**NFKB2 – Nuclear factor kappa B subunit 2, Equus caballus**

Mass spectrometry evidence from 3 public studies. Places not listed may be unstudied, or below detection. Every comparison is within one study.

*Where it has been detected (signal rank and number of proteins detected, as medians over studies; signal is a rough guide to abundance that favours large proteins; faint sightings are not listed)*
myofibroblasts | #870 of 3200 (1 study)
articular cartilage | #1700 of 3000 (1 study)
superficial digital flexor tendon | #2700 of 4600 (1 study)
common digital extensor tendon | #2500 of 3800 (1 study)
deep digital flexor tendon | #2700 of 3900 (1 study)